Bos taurus BOLA1 BolA-like protein 1

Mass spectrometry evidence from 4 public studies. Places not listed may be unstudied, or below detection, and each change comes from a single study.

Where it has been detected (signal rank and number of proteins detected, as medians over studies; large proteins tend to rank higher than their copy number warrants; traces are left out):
sperm | #1000 of 2500 (1 study)
testis | #2800 of 4400 (1 study)
kidney | #3300 of 5200 (1 study)

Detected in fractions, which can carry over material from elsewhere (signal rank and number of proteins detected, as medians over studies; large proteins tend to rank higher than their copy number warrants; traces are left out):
heart, mitochondria | #980 of 3500 (1 study)